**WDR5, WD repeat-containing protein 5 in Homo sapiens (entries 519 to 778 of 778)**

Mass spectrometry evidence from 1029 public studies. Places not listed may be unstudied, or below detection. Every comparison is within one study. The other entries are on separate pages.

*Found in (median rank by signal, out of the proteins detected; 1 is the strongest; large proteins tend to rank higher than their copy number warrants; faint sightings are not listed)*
- head and neck squamous cell carcinoma tumor: rank 3400 of 9200 (1 study)
- 2-cell embryo: rank 2800 of 6100 (1 study)
- SeAx cells: rank 2100 of 3500 (1 study)
- umbilical vein endothelial cells: rank 2700 of 5600 (4 studies, 1700 to 3300)
- astrocytes (Homo sapiens with Severe acute respiratory syndrome coronavirus 2): rank 2700 of 5600 (1 study)
- EBC-1 cells: rank 3000 of 7100 (1 study)
- soleus muscle: rank 2100 of 3600 (1 study)
- BT40 cells: rank 2400 of 4600 (1 study)
- myoblasts: rank 2100 of 3400 (1 study)
- thoracic aorta: rank 3000 of 6800 (1 study)
- skin: rank 2600 of 5200 (3 studies, 2300 to 3200)
- CHLA-266 cells: rank 1900 of 2700 (1 study)
- MDA-MB-415 cells: rank 2300 of 4000 (1 study)
- T47D cells: rank 2500 of 4800 (7 studies, 1400 to 3800)
- MKL-1 cells (Homo sapiens with Merkel cell polyomavirus): rank 2300 of 3900 (1 study)
- myotubes: rank 2500 of 4800 (1 study)
- 143B cells: rank 2400 of 4500 (1 study)
- kidney tubular epithelial cells: rank 3500 of 9200 (1 study)
- monocyte-derived mature dendritic cells (Homo sapiens with Human alphaherpesvirus 2): rank 2300 of 3900 (1 study)
- N/TERT keratinocytes: rank 2500 of 4700 (1 study)
- blood outgrowth endothelial cells: rank 3300 of 8300 (1 study)
- trophectoderm stem cells: rank 2000 of 3000 (1 study)
- brain microvascular endothelial cells: rank 2600 of 4900 (5 studies, 2200 to 3100)
- SK-HEP-1 cells: rank 2200 of 3600 (1 study)
- melanoma: rank 3200 of 7300 (3 studies, 1500 to 3200)
- aortic smooth muscle cells: rank 2700 of 5300 (1 study)
- cardiac fibroblasts: rank 2300 of 3900 (1 study)
- SK-BR-3 cells: rank 2800 of 5600 (3 studies, 2200 to 3700)
- jejunal enterocytes: rank 2900 of 6200 (1 study)
- CD8+ T cells: rank 2000 of 2900 (1 study)
- myoblasts (Homo sapiens with Zika virus): rank 2100 of 3300 (1 study)
- fibroblasts (Homo sapiens with Murine respirovirus): rank 3200 of 7300 (1 study)
- cartilage chondrocytes: rank 2100 of 3100 (1 study)
- iPSC-derived cardioids: rank 2500 of 4600 (1 study)
- placenta barrier model: rank 3100 of 7000 (1 study)
- stem cell-derived cardiomyocyte aggregates: rank 2400 of 4000 (1 study)
- synovial membrane: rank 3200 of 7000 (1 study)
- dermal microvascular endothelial cells: rank 3100 of 6700 (2 studies, 2900 to 3300)
- OVSAHO cells: rank 2700 of 5000 (1 study)
- SiHa cells (Homo sapiens with Human papillomavirus type 16): rank 2400 of 3900 (1 study)
- nasal epithelium ALI culture (Homo sapiens with Severe acute respiratory syndrome coronavirus 2): rank 2500 of 4300 (1 study)
- 451Lu cells: rank 2400 of 4000 (1 study)
- cerebellum: rank 2400 of 3800 (1 study)
- liver: rank 2900 of 5600 (4 studies, 1800 to 3100)
- bladder cancer cell lines: rank 2700 of 4900 (1 study)
- retinal pigment epithelium: rank 3300 of 7100 (1 study)
- KURAMOCHI cells: rank 2800 of 5100 (1 study)
- astrocytes: rank 2700 of 4800 (2 studies, 2600 to 2700)
- mature monocyte-derived dendritic cells (Homo sapiens with human herpesvirus 2): rank 2400 of 3800 (1 study)
- subcutaneous adipose tissue: rank 2400 of 3900 (1 study)
- paraganglioma: rank 2300 of 3500 (1 study)
- hepatic stellate cells: rank 3100 of 6400 (1 study)
- olfactory mucosa: rank 2300 of 3300 (1 study)
- pleura: rank 2900 of 5500 (1 study)
- nasal epithelium ALI culture: rank 2600 of 4300 (1 study)
- skin-derived mast cells: rank 2500 of 4100 (1 study)
- HFFF-TERT fibroblasts (Homo sapiens with human cytomegalovirus): rank 3000 of 5800 (1 study)
- induced hepatocytes: rank 3000 of 5900 (1 study)
- mature monocyte-derived dendritic cells (Homo sapiens with human herpesvirus 1): rank 2400 of 3800 (1 study)
- BeWo b30 cells: rank 2500 of 4000 (1 study)
- iPSC-derived macrophages: rank 2900 of 5300 (3 studies, 1600 to 3300)
- iPSC-derived astrocytes: rank 3300 of 6800 (4 studies, 2700 to 4700)
- colon mucosa: rank 2700 of 4600 (2 studies, 2600 to 2800)
- HFF-1 cells (Homo sapiens with Human betaherpesvirus 5): rank 2800 of 5100 (1 study)
- thyroid gland: rank 2500 of 4000 (1 study)
- enteroids: rank 3200 of 6300 (1 study)
- bronchial epithelial cells (Homo sapiens with Severe acute respiratory syndrome-related coronavirus): rank 2900 of 5400 (1 study)
- monocyte-derived mature dendritic cells (Homo sapiens with Human alphaherpesvirus 1): rank 2500 of 3900 (1 study)
- anterior lens capsule: rank 3000 of 5500 (1 study)
- dermal fibroblasts: rank 3100 of 5800 (6 studies, 2700 to 4000)
- dental pulp stem cells: rank 2700 of 4400 (1 study)
- MRC-5 cells (Homo sapiens with Simian adenovirus Y25 with Severe acute respiratory syndrome coronavirus 2): rank 3100 of 5900 (1 study)
- craniopharyngioma: rank 2400 of 3600 (1 study)
- cancer-associated fibroblasts: rank 3300 of 6700 (2 studies, 3000 to 3600)
- monocyte-derived mature dendritic cells: rank 2500 of 3900 (1 study)
- H4 cells: rank 2900 of 5100 (1 study)
- prostate cancer organoids: rank 3400 of 7100 (1 study)
- tumor: rank 3200 of 6200 (1 study)
- ovarian carcinoma: rank 2700 of 4400 (1 study)
- limbal epithelial stem cells: rank 2600 of 4100 (1 study)
- endometrium: rank 2600 of 4000 (1 study)
- kidney: rank 2800 of 4700 (2 studies, 1700 to 4000)
- colon: rank 2800 of 4400 (3 studies, 2400 to 3100)
- PeTa cells: rank 2500 of 3700 (1 study)
- breast tumor: rank 2900 of 4600 (3 studies, 1400 to 4300)
- brain: rank 3400 of 6300 (1 study)
- bronchial epithelial cells (Homo sapiens with Severe acute respiratory syndrome coronavirus 2): rank 3100 of 5400 (1 study)
- gingival fibroblasts (Homo sapiens with Human alphaherpesvirus 1): rank 3100 of 5200 (1 study)
- coronary artery smooth muscle cells: rank 2700 of 4000 (1 study)
- macrophages: rank 2700 of 3900 (1 study)
- pancreatic stellate cells: rank 2800 of 4200 (1 study)
- skin organoid epidermis: rank 3600 of 7100 (1 study)
- iPSC-derived astrocytes (Homo sapiens with JC polyomavirus): rank 3700 of 7600 (1 study)
- exocrine pancreas parenchyma: rank 3300 of 5900 (1 study)
- stem cell-derived islets: rank 3000 of 4700 (1 study)
- OE33 cells: rank 3200 of 5500 (1 study)
- high-grade glioma: rank 3000 of 4600 (1 study)
- WaGa cells (Homo sapiens with Merkel cell polyomavirus): rank 2800 of 4200 (1 study)
- pancreas: rank 3500 of 6300 (2 studies, 3200 to 3800)
- kidney tubulointerstitium: rank 3700 of 6800 (1 study)
- left ventricle: rank 3700 of 6700 (2 studies, 3500 to 3800)
- lung microvascular endothelial cells: rank 3000 of 4600 (1 study)
- KM12C cells: rank 3700 of 6800 (1 study)
- KM12SM cells: rank 3700 of 6700 (1 study)
- T2 cells: rank 3100 of 4700 (1 study)
- NCI-H929 cells: rank 4200 of 8500 (1 study)
- KBM-7 cells: rank 4000 of 7500 (1 study)
- CaOV3 cells: rank 3300 of 5000 (1 study)
- foreskin fibroblasts: rank 4000 of 7200 (1 study)
- Burkitt lymphoma tumor: rank 3300 of 4900 (1 study)
- proximal tubular epithelial cells: rank 3800 of 6400 (1 study)
- kidney tubules: rank 3400 of 5000 (1 study)
- JJN-3 cells: rank 4500 of 8400 (1 study)
- colon organoids: rank 4300 of 7500 (1 study)
- intestinal epithelial cell monolayers: rank 3700 of 5500 (1 study)
- liver spheroids: rank 3900 of 5900 (1 study)
- myocardium: rank 4000 of 6000 (1 study)
- white matter: rank 4400 of 6900 (1 study)
- exocrine pancreas: rank 4000 of 5800 (2 studies, 3400 to 4700)
- prefrontal cortex: rank 4900 of 8500 (1 study)
- pancreatic islets: rank 4500 of 6900 (1 study)
- organotypic epidermis: rank 4600 of 6700 (1 study)
- colon goblet cells: rank 4700 of 6800 (1 study)
- pancreatic neuroendocrine neoplasm: rank 4800 of 7000 (1 study)

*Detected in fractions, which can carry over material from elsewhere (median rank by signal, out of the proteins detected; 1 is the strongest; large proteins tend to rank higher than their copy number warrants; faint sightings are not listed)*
- HEK293 cells, nucleoplasm: rank 240 of 4000 (1 study)
- hippocampus, lysis buffer extract: rank 370 of 4300 (1 study)
- HEK293F cells, nucleus: rank 420 of 5100 (1 study)
- LS1034 cells, culture medium: rank 510 of 5700 (1 study)
- HEK293 cells, nucleus: rank 290 of 1200 (1 study)
- BEAS-2B cells, nucleus: rank 520 of 3600 (1 study)
- HEK293 cells, Sarkosyl-soluble fraction: rank 520 of 3300 (1 study)
- naive pluripotent stem cells, chromatin: rank 680 of 5600 (1 study)
- HAP1 cells, nucleus: rank 500 of 2400 (1 study)
- SW480 cells, culture medium: rank 740 of 5100 (1 study)
- HEK293 cells, chromatin: rank 700 of 4500 (1 study)
- retina, lysis buffer extract: rank 730 of 4400 (1 study)
- RKO cells, culture medium: rank 520 of 2200 (1 study)
- Huh7 cells, nucleus: rank 730 of 4200 (1 study)
- Jurkat cells, nucleus: rank 500 of 1900 (1 study)
- HD-MB03 cells, nucleus: rank 590 of 2200 (1 study)
- SU-DHL-5 cells, chromatin: rank 750 of 3400 (1 study)
- HCT116 cells, culture medium: rank 660 of 2500 (1 study)
- KBM-7 cells, chromatin: rank 780 of 3200 (1 study)
- MDA-MB-231 cells, nucleus: rank 970 of 4600 (1 study)
- kidney organoids, cellular fraction: rank 920 of 4100 (1 study)
- MIA PaCa-2 cells, culture medium: rank 730 of 2500 (1 study)
- RPE1 cells, chromatin: rank 1000 of 4600 (1 study)
- rhabdomyosarcoma cells, membranes: rank 1000 of 4500 (1 study)
- BLaER1 cells, chromatin: rank 1200 of 4800 (1 study)
- U2OS cells, chromatin: rank 1000 of 3600 (2 studies, 780 to 1200)
- metastatic melanoma tissue, extracellular vesicles: rank 1400 of 6000 (1 study)
- foreskin fibroblasts, nucleus: rank 1200 of 4500 (1 study)
- iPSC-derived cardiac fibroblast matrix, decellularized extracellular matrix: rank 1400 of 5700 (1 study)
- pancreatic cancer cell lines, culture medium: rank 1200 of 4100 (1 study)
- fibroblasts, nucleus (Homo sapiens with Murine respirovirus): rank 1600 of 6600 (1 study)
- fibroblasts, nucleus: rank 1600 of 6600 (1 study)
- HBEC34-KT cells, culture medium: rank 1400 of 5000 (1 study)
- retina, RIPA buffer extract: rank 1400 of 4600 (1 study)
- glioblastoma cells, mitochondria-associated membranes: rank 1800 of 7500 (1 study)
- IMR-90 cells, soluble fraction: rank 1800 of 7100 (1 study)
- engineered vascular tissue, ECM-enriched extract (guanidine): rank 2100 of 7800 (1 study)

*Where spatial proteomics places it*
- nucleus: U2OS cells, NCI-H1975 cells, NCI-H2009 cells, NCI-H727 cells, Flp-In 293 cells, liver, HEK293 cells, SGBS adipocytes, SGBS preadipocytes, THP-1 cells, iNeurons, CFBE41o- cells

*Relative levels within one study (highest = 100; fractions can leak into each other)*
- bone cancer cell lines 100, esophagus cancer cell lines 85, endometrium cancer cell lines 80, soft tissue cancer cell lines 78, down to biliary tract cancer cell lines 44
- Kupffer cells 100, liver sinusoidal endothelial cells 38, hepatic stellate cells 23, hepatocytes 10
- embryoid bodies 100, induced pluripotent stem cells 88, foreskin fibroblasts 50
- UT-7 cells 100, HL-60 cells 93, EOL-1 cells 89, KG-1a cells 85, down to SD-1 cells 49
- KYSE-270 cells 100, SU.86.86 cells 98, COR-L24 cells 48, TT cells 39
- 2102Ep cells 100, embryonic stem cells 97
- HCT116 cells 100, U2OS cells 92, HEK293T cells 74, RPE1 cells 55
- Panc 10.05 cells 100, MIA PaCa-2 cells 92, SW1990 cells 83, PANC-1 cells 61, down to AsPC-1 cells 31
- GIN8 cells 100, GIN31 cells 88, GIN28 cells 70, astrocytes 44
- NIH:OVCAR-3 cells 100, A2780 cells 81, ES-2 cells 77, IGROV1 cells 76, down to CaOV3 cells 48
- fractions of neural stem cells: nucleus 100, whole 34, cytosol 29
- fractions of HEK293T cells: microsomes 100, REEP5-positive ER membrane vesicles 60, whole 53
- fractions of HEK293T cells: microsomes 100, whole 53, SEC61b-positive ER membrane vesicles 40

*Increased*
- human BT-549 breast cancer cells vs human MCF-10A breast epithelial cells | BT-549 triple-negative breast cancer cells vs non-tumorigenic MCF-10A cells | 1.9-fold (n=9)
- extracellular vesicles isolated from the interstitium of human colon tissue | colon tumour vs non-tumour mucosa | 2.2-fold (n=10)
- crude chromatin fraction of human HEK293 cells | heat shock vs control | 1.6-fold (n=3)
- human HEK293T cells | MG132 vs DMSO in cysteine-free medium | 1.9-fold (n=4)
- hepatic progenitor cells (day 9 of differentiation) derived from human embryonic stem cells | HNF4A DNA-binding domain deletion vs wild type, at day 9 | 1.9-fold (n=4)
- day-12 induced neurons derived from human H9 embryonic stem cells | FAM134A/B/C, TEX264 and CCPG1 quintuple knockout vs wild type | 1.6-fold (n=3)
- day-12 induced neurons derived from human H9 embryonic stem cells | CCPG1 loss added to FAM134A/B/C and TEX264 quadruple knockout (quintuple vs quadruple knockout) | 1.4-fold (n=3)
- day-12 induced neurons derived from human H9 embryonic stem cells | ATG12 knockout vs wild type | 1.5-fold (n=3)
- human induced pluripotent stem cells 201B7 vs human dermal fibroblasts HDF1388 in culture | iPSC 201B7 vs parental dermal fibroblasts | 2.1-fold (n=3)
- human Ff-I01 iPSCs differentiated into hepatocyte-like cells in 2D culture | day 7 of differentiation vs day 0 iPSCs | 1.6-fold (n=3)
- human Ff-I01 iPSCs differentiated into hepatocyte-like cells in 2D culture | day 9 of differentiation vs day 0 iPSCs | 1.4-fold (n=3)
- immortalized human KM155C25 skeletal muscle satellite cells | differentiation day 2 (48 h) vs proliferating myoblasts (day -1) | 1.4-fold (n=3)
- immortalized human KM155C25 skeletal muscle satellite cells | differentiation day 3 (72 h) vs proliferating myoblasts (day -1) | 1.5-fold (n=3)
- liver tissue from patients with hepatocellular carcinoma | hepatocellular carcinoma tumor vs adjacent non-tumor tissue | 2.2-fold (n=124)
- early-stage non-small cell lung cancer tumours | large cell neuroendocrine carcinoma vs adenocarcinoma | 1.4-fold (n=10)
- human MDA-MB-231 breast cancer cells vs human MCF-10A breast epithelial cells | MDA-MB-231 triple-negative breast cancer cells vs non-tumorigenic MCF-10A cells | 2-fold (n=9)
- human MM.1S multiple myeloma cells | E14 (1 µM, 18 h) vs DMSO | 1.6-fold (n=4)
- extracellular vesicles secreted by human MOLM-14 acute myeloid leukemia cells | 100 nM crenolanib vs DMSO control | 1.5-fold (n=3)
- extracellular vesicles secreted by human MOLM-14 acute myeloid leukemia cells | 10 nM crenolanib plus 50 nM HPI-1 vs DMSO control | 1.4-fold (n=3)
- human PaTu-8902 pancreatic cancer cells | 500 nM brequinar (7 days) vs DMSO | 1.3-fold (n=3)
- in vitro stimulated primary human T cells | chronic vs acute stimulation at day 6 | 1.6-fold (n=3)
- in vitro stimulated primary human T cells | chronic vs acute stimulation at day 8 | 1.9-fold (n=3)
- culture supernatant of human U937 cells | TNF plus Smac mimetic plus IDN-6556 (3 h) vs untreated | 2.2-fold (n=4)

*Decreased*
- human ASC/TERT1 adipose-derived mesenchymal stem cells carrying an empty vector | osteogenic induction for 14 days vs growth medium (day 0), mock control cells | 1.7-fold (n=3)
- human ASC/TERT1 adipose-derived mesenchymal stem cells carrying a control shRNA vector | osteogenic induction for 14 days vs growth medium (day 0), control shRNA cells | 1.6-fold (n=3)
- primary B cells isolated from human peripheral blood and cultured | EBV infection (2 days) vs uninfected | 1.3-fold (n=3)
- primary B cells isolated from human peripheral blood and cultured | EBV infection (4 days) vs uninfected | 1.4-fold (n=3)
- primary B cells isolated from human peripheral blood and cultured | EBV infection (7 days) vs uninfected | 1.4-fold (n=3)
- primary B cells isolated from human peripheral blood and cultured | EBV infection (14 days) vs uninfected | 1.5-fold (n=3)
- primary B cells isolated from human peripheral blood and cultured | EBV infection (28 days) vs uninfected | 1.6-fold (n=3)
- human induced pluripotent stem cells undergoing hepatogenic differentiation | day 12 of hepatogenic differentiation vs day 0 undifferentiated | 2.1-fold (n=4)
- human induced pluripotent stem cells undergoing hepatogenic differentiation | day 12 of HC3X differentiation vs day 0 undifferentiated | 2.5-fold (n=4)
- human induced pluripotent stem cells undergoing hepatogenic differentiation | day 20 of HC3X differentiation vs day 0 undifferentiated | 3.5-fold (n=4)
- human HT-1080 fibrosarcoma cells | miR-940 overexpression vs control pre-miR transfection | 1.7-fold (n=4)
- human hTERT RPE-1 retinal pigment epithelial cells | ionizing radiation-induced senescence vs proliferating cells | 2.1-fold (n=4)
- induced hepatocytes differentiated from human iPSCs in culture vs human induced pluripotent stem cells | induced hepatocytes vs iPSCs, both control | 1.6-fold (n=5)
- human hiPSC-derived Ngn2-induced neurons vs human hiPSCs | Ngn2-induced neurons (18 days) vs hiPSCs | 2.5-fold (n=2)
- human iPSC-derived cells carrying doxycycline-inducible NGN2, cultured feeder-free | day 14 of neuronal induction vs undifferentiated iPSCs | 1.6-fold (n=3)
- human iPSC-derived cardiomyocytes | day 60 vs day 5 of maturation, wild type | 2.3-fold (n=3)
- human iPSC-derived endothelial cells vs human induced pluripotent stem cells | iPSC-derived endothelial cells (day 21) vs undifferentiated iPSCs | 2.1-fold (n=3)
- human KOLF2.1J iPSCs differentiated into neurons in culture | day 14 of neuronal differentiation vs undifferentiated iPSCs | 1.6-fold (n=5)
- human KOLF2.1J iPSCs differentiated into neurons in culture | day 21 of neuronal differentiation vs undifferentiated iPSCs | 1.7-fold (n=5)
- human KOLF2.1J iPSCs differentiated into neurons in culture | day 28 of neuronal differentiation vs undifferentiated iPSCs | 1.8-fold (n=5)
- human Ff-I01 iPSCs differentiated into hepatocyte-like cells in 2D culture | day 21 of differentiation vs day 0 iPSCs | 1.6-fold (n=3)
- lysosomes isolated by Lyso-IP from human K562 CRISPRi cells (total lysosomal extract) | ATP6V1E1 knockdown vs non-targeting control | 2.1-fold (n=3)
- human LNCaP cells grown in charcoal-stripped serum medium | 10 nM R1881 vs ethanol vehicle | 1.8-fold (n=3)
- monocyte-derived myeloid cells from healthy human blood donors vs monocytes from healthy human blood donors | M1 macrophages vs monocytes | 2.1-fold (n=3)
- monocyte-derived myeloid cells from healthy human blood donors vs monocytes from healthy human blood donors | M2 macrophages vs monocytes | 2.1-fold (n=3)
- human MDA-MB-231 breast cancer cells | palbociclib (7 days) vs DMSO, in serum-containing medium | 1.8-fold (n=2)
- human MDA-MB-231 breast cancer cells | palbociclib (7 days) vs DMSO, serum-free medium for the last 24 h | 1.6-fold (n=3)
- serum-free culture medium of human MDA-MB-231 breast cancer cells | palbociclib (7 days) vs DMSO | 1.4-fold (n=3)
- human MDA-MB-231 triple-negative breast cancer cells | radioresistant vs parental (radiosensitive) | 1.7-fold (n=3)
- primary human myotubes differentiated in culture from skeletal muscle myoblasts in serum-free medium | IGF1 supplementation vs none, day 5 of differentiation | 1.6-fold (n=4)
- primary human myotubes differentiated in culture from skeletal muscle myoblasts in serum-free medium | IGF1 supplementation vs none, day 9 of differentiation | 1.9-fold (n=4)
- primary human myotubes differentiated in culture from skeletal muscle myoblasts in serum-free medium | IGF1 supplementation vs none, day 10 of differentiation | 2.1-fold (n=4)
- primary human myotubes differentiated in culture from skeletal muscle myoblasts in serum-free medium | day 10 vs day 1 of differentiation, with IGF1 | 2.3-fold (n=4)
- pancreatic cells differentiated in vitro from human embryonic stem cell line HUES8 | day 59 duct-like organoids vs day 13 pancreatic progenitors | 1.3-fold (n=3)
- human PC3 prostate cancer cells vs human RWPE-1 benign prostate epithelial cells | PC3 prostate cancer cells vs benign RWPE-1 cells, both in MEM | 1.8-fold (n=3)
- culture supernatant of human THP-1 cells | TNF plus cycloheximide (4 h) vs before treatment | 1.7-fold (n=4)
- PMA-differentiated human THP-1 macrophages vs human THP-1 cells | PMA-differentiated M0 macrophages vs undifferentiated THP-1 monocytes | 1.6-fold (n=3)
- tissue-engineered human veins | reconditioning with whole blood vs decellularized | 1.4-fold (n=15)
- human WI-38 fibroblast cells | aging vs control | 1.9-fold

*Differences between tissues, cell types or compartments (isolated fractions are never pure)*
- Homo sapiens | embryonal carcinoma cells vs foreskin fibroblasts | quantified only in EC cells (n=3)
- Homo sapiens | primary adipocytes vs stromal vascular fraction | 4-fold lower (n=7)
- Homo sapiens | blood outgrowth endothelial cells vs umbilical vein endothelial cells, both untreated | 1.7-fold lower (n=3)
- Homo sapiens CD4+ T cells | nucleus vs cytosol, resting cells | 3.1-fold higher (n=3)
- cortical brain tissue of healthy adult humans | isolated cerebral vessels vs bulk cortical tissue | 2.9-fold higher (n=4)
- Homo sapiens cultured cells | nucleus vs cytoplasm in mock-infected cells | 18-fold higher (n=4)
- Homo sapiens | cultured fibroblasts vs cultured keratinocytes | 1.9-fold lower (n=5)
- conditioned medium of human DiFi colorectal cancer cells | supermeres vs extracellular vesicle pellet, 2D culture | 6.1-fold higher (n=3)
- Homo sapiens | embryonic stem cells vs foreskin fibroblasts | quantified only in hESCs (n=3)
- Homo sapiens | fibroblasts vs iPSCs | 1.6-fold lower (n=3)
- Homo sapiens | foreskin fibroblasts vs H9 embryonic stem cells | 1.4-fold lower (n=3)
- Homo sapiens | foreskin fibroblasts vs HS980 embryonic stem cells | 1.5-fold lower (n=3)
- Homo sapiens foreskin fibroblasts | nuclear vs cytoplasmic fraction, mock-infected | 8.5-fold higher (n=3)
- Homo sapiens HEK293F cells | nuclear fraction vs cytoplasmic fraction | 19-fold higher (n=4)
- human HEK293T cells expressing cleavable epitope-tagged REEP5 | microsomes vs cell lysate | 1.7-fold higher (n=3)
- human HEK293T cells expressing cleavable epitope-tagged SEC61b | microsomes vs cell lysate | 1.8-fold higher (n=3)
- Homo sapiens | HUVECs vs iPSCs | 2.1-fold lower (n=3)
- Homo sapiens iPSC-derived cortical neurons | neurites vs somata, wild-type ZNF804A | 3.6-fold lower (n=5)
- sorted cells of the IDH1-mutant astrocytoma-derived line LGG275 after growth factor withdrawal | CD44-negative GLAST-negative oligodendrocyte-like cells vs CD44-positive GLAST-positive astrocyte-like cells | 1.8-fold higher (n=3)
- Homo sapiens | liver sinusoidal endothelial cells vs hepatocytes | 3.9-fold higher (n=3)
- human neural stem cells | nucleus vs whole cell input | 2.8-fold higher (n=4)
- human neural stem cells | nucleus vs cytosol | 3.1-fold higher (n=4)

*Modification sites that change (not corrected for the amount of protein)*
- K256 acetylation (P61964): human HAP1 cells | HDAC3 knockout with catalytically inactive HDAC3 vs wild type | 1.7-fold lower (n=3)